== Mus musculus A-type voltage-gated potassium channel KCND2 (Kcnd2) ==

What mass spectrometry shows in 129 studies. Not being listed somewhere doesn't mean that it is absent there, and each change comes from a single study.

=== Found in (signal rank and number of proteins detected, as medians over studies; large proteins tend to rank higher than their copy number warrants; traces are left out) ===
• dentate gyrus — #540 of 4700 (1 study)
• nucleus accumbens — #970 of 5400 (1 study)
• cerebellum — #1000 of 4500 (10 studies, middle half 850 to 1700)
• thalamus — #1900 of 8800 (1 study)
• olfactory bulb — #1600 of 5200 (2 studies, 1000 to 2200)
• medial prefrontal cortex — #1100 of 2400 (1 study)
• hippocampus — #1600 of 4500 (35 studies, middle half 1300 to 2100)
• brain — #1900 of 5700 (36 studies, middle half 1700 to 2800)
• corpus callosum — #2000 of 5100 (2 studies, 1800 to 2200)
• striatum — #2100 of 5400 (8 studies, middle half 1800 to 2400)
• Purkinje cells — #1500 of 2600 (1 study)
• cortical neurons — #2600 of 7300 (2 studies, 2400 to 2900)
• prefrontal cortex — #2300 of 5600 (4 studies, 2100 to 3000)
• cortex — #2500 of 5400 (2 studies, 2100 to 2900)
• cerebral cortex — #2500 of 5600 (12 studies, middle half 1800 to 2700)
• brain endothelial cells — #2900 of 7200 (1 study)
• frontal cortex — #2500 of 5400 (2 studies, 2500 to 2600)
• hypothalamus — #2800 of 6700 (4 studies, 2100 to 3100)
• primary neurons — #3500 of 9200 (1 study)
• hippocampal neurons — #3400 of 8000 (1 study)
• mixed forebrain culture — #2300 of 3300 (1 study)
• brainstem — #3000 of 5000 (2 studies, 2200 to 3700)
• cultured hippocampal neurons — #3000 of 4400 (1 study)
• hippocampal graft (Homo sapiens with Mus musculus) — #3900 of 7600 (1 study)
• midbrain — #3200 of 5100 (1 study)
• kidney — #4200 of 8200 (2 studies, 2300 to 6200)
• liver — #4300 of 8100 (2 studies, 2200 to 6400)
• retina — #4400 of 7300 (1 study)

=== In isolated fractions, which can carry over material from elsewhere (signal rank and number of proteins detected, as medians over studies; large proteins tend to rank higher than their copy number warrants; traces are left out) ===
• cerebellum, synaptic membranes — #520 of 3000 (1 study)
• brain, membranes — #760 of 4300 (2 studies, 640 to 890)
• hippocampus, synaptosomes — #1200 of 8100 (1 study)
• brain and spinal cord, myelin — #950 of 4400 (1 study)
• cerebral cortex, synaptosomes — #1700 of 8100 (1 study)
• cerebral cortex, synaptoneurosomes — #1900 of 8600 (1 study)
• striatum, synaptosomes — #2000 of 7800 (1 study)

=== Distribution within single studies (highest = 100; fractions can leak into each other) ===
• brain 100, liver 38, kidney 34
• brain 100, kidney 32, liver 29
• cerebellum 100, olfactory bulb 75, hippocampus 73, striatum 57, down to septum 33

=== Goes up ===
• 4 weeks vs 1 week of age [brain of C57BL/6J mice]: 1.6x (n=9)

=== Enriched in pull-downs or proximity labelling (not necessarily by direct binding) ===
• astrocyte TurboID endfoot pull-down vs tdTomato control pull-down, both PBS-injected [streptavidin pull-downs of biotinylated proteins from isolated cortical blood vessels of adult mice with astrocyte-specific AAV expression]: quantified only in TurboID PBS (n=3)
• CNTNAP2 BioID pull-down vs luciferase BioID control [BioID streptavidin pull-downs from cultured mouse cortical neurons]: 2.3x (n=3)

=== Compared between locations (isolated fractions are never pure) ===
• brain capillary fraction vs whole brain lysate [Mus musculus]: 6.3x lower (n=4)
• isolated brain endothelial cells vs full brain tissue [Mus musculus]: 6.3x lower (n=4)
• cerebellum vs hippocampus, males [Mus musculus synaptic membranes]: 2.3x higher (n=4)
• cerebellum vs frontal cortex [Mus musculus]: 1.9x higher (n=8)
• dorsal spinal cord vs dorsal root ganglia [Mus musculus]: quantified only in Spinal cord (n=6)
• kidney vs brain [Mus musculus]: 3x lower (n=2)
• kidney vs brain [Mus musculus]: 3.2x lower (n=2)
• liver vs brain [Mus musculus]: 2.6x lower (n=2)
• liver vs brain [Mus musculus]: 3.5x lower (n=2)

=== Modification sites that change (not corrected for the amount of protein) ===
• S548 phosphorylation (Q9Z0V2): TrkC D240A;D242A knock-in vs wild type [cortex of 4-6 week-old mice]: 1.3x lower (n=4)
• S572+S575 phosphorylation (Q9Z0V2): TrkC D240A;D242A knock-in vs wild type [hippocampus of 4-week-old mice]: 1.5x higher (n=4)
• S574 phosphorylation (Q9Z0V2): high KCl (56 mM, 5 min) vs low KCl (5.6 mM, 5 min) [cultured hippocampal neurons from mouse embryos (DIV21)]: 1.3x lower (n=4)
• S575 phosphorylation (Q9Z0V2): pilocarpine-induced status epilepticus vs mock treatment, both 4 h after, diazepam given to both [hippocampus of adult male C57BL/6N mice]: 1.4x lower (n=4)
• T567 phosphorylation (Q9Z0V2): high KCl (56 mM, 5 min) vs low KCl (5.6 mM, 5 min) [cultured hippocampal neurons from mouse embryos (DIV21)]: 2.6x lower (n=4)